**Arabidopsis thaliana PEX11B, Peroxisomal membrane protein 11B [Q9STY0]**

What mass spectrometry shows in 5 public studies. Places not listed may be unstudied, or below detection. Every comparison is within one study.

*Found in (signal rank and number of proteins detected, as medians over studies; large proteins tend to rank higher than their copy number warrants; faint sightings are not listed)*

- whole plant — no. 3600 of 7500 (2 studies, 3000 to 4100)

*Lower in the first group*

- proUBQ10::sfGFP-MfnG (OMY-producing) vs wild type — shoots of 14-day-old Arabidopsis thaliana seedlings grown on MS Gelzan plates — 2-fold (n=3)
- nitrogen starvation vs control with nitrogen, in atg7 knockout — Arabidopsis thaliana plants — 2.1-fold (n=4)

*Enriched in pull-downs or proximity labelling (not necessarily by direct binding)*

- TurboID-YFP-REM1.2 vs Col-0 without TurboID, both in 0.5 M sorbitol for 15 min — streptavidin pull-downs of biotinylated proteins from five-day-old Arabidopsis thaliana seedlings — quantified only in REM1.2 sorbitol (n=3)